General stress protein Ctc (ctc), Bacillus subtilis

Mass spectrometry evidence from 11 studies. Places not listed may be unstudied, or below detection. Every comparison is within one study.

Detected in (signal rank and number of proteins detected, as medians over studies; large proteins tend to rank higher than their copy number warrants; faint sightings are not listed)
- spores and germinating cells [rank 52 of 1500 (1 study)]
- spores [rank 83 of 1300 (1 study)]
- pellicle biofilm [rank 230 of 2500 (1 study)]
- cultured cells [rank 490 of 1700 (6 studies, 150 to 720)]

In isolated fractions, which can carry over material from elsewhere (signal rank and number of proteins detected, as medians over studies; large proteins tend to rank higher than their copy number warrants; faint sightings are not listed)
- cultured cells, soluble fraction [rank 360 of 1700 (1 study)]
- cultured cells, cytosol [rank 300 of 1100 (1 study)]

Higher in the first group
- Bacillus subtilis strain 168 (KM0) cells grown in mineral salt medium | 75 g/L surfactin (10 min) vs untreated | 2.3-fold (n=3)
- Bacillus subtilis PY79 wild-type cells | 3% ethanol (60 min) vs untreated | 21-fold (n=3)
- Bacillus subtilis PY79 cells with clean deletion of rsbRA-rsbS and all other stressosome components | 3% ethanol (60 min) vs untreated, in stressosome deletion strain | 5.5-fold (n=3)
- Bacillus subtilis PY79 cells with stop codons in rsbRA and rsbS and deletion of other stressosome components | 3% ethanol (60 min) vs untreated, in rsbRA/rsbS stop-codon strain | 56-fold (n=3)
- Bacillus subtilis cultures grown in LB medium at 37 °C | 15 min at 54 °C vs before heat shock, wild type | 9.1-fold (n=3)
- Bacillus subtilis cultures grown in LB medium at 37 °C | 30 min at 54 °C vs before heat shock, wild type | 9.2-fold (n=3)
- Bacillus subtilis cultures grown in LB medium at 37 °C | 60 min at 54 °C vs before heat shock, wild type | 6.9-fold (n=3)
- Bacillus subtilis cultures grown in LB medium at 37 °C | 15 min at 54 °C vs before heat shock, ymcA deletion | 12-fold (n=3); this study has 2 more such comparisons
- Bacillus subtilis 168 cells grown in LB | transition phase vs late exponential phase, wild type | 2.2-fold (n=4)
- Bacillus subtilis 168 cells grown in LB | transition phase vs late exponential phase, ymcA deletion | 2.6-fold (n=4)
- Bacillus subtilis 168 cells grown in LB | transition phase vs late exponential phase, (p)ppGpp0 mutant | 3.7-fold (n=4)
- Bacillus subtilis 168 cells grown in LB | transition phase vs late exponential phase, (p)ppGpp0 ymcA double mutant | 11-fold (n=4)
- Bacillus subtilis 168 cells grown in LB | ymcA deletion vs wild type, late exponential phase | 2-fold (n=4)

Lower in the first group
- cytosolic fraction of Bacillus subtilis 168 carrying pRAG3::isaA grown in LB medium | subtilin-induced IsaA production (2 h) vs non-induced | quantified only in non-induced (n=3)
- Bacillus subtilis PY79 cells with clean deletion of rsbRA-rsbS and all other stressosome components vs Bacillus subtilis PY79 wild-type cells | stressosome component deletion vs wild type, untreated | 1.9-fold (n=3)
- Bacillus subtilis PY79 cells with stop codons in rsbRA and rsbS and deletion of other stressosome components vs Bacillus subtilis PY79 wild-type cells | rsbRA and rsbS stop codons with other stressosome component deletions vs wild type, untreated | 1.6-fold (n=3)
- Bacillus subtilis 168 cells grown in LB | ymcA deletion vs (p)ppGpp0 parent, late exponential phase | 2.7-fold (n=4)
- pellicle biofilm of Bacillus subtilis NCIB 3610 | 20 h vs 8 h of biofilm growth | 3.3-fold (n=3)
- pellicle biofilm of Bacillus subtilis NCIB 3610 | 32 h vs 8 h of biofilm growth | 2.4-fold (n=3)